## PF3D7_1146800 (Uncharacterized protein) in Plasmodium falciparum [Q8IHQ0]

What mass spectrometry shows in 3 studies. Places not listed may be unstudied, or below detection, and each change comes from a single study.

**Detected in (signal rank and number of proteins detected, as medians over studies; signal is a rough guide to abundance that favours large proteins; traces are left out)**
- gametocytes — #890 of 4300 (1 study)
- cultured cells — #2700 of 4100 (1 study)

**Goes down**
- GD1 knockout vs wild type, day 5 — Plasmodium falciparum gametocytes in cultured human red blood cells — 1.6x (n=5)

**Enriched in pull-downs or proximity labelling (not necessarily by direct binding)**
- Md1-TurboID with biotin vs untagged wild type — streptavidin pull-downs from Plasmodium falciparum NF54 gametocytes — quantified only in Md1-TurboID +biotin (n=3)
- SPM3-BirA*-GFP pull-down vs parental control pull-down — streptavidin pull-downs from Plasmodium falciparum 3D7-iGP stage III gametocytes grown in human erythrocytes — 2.5x (n=3)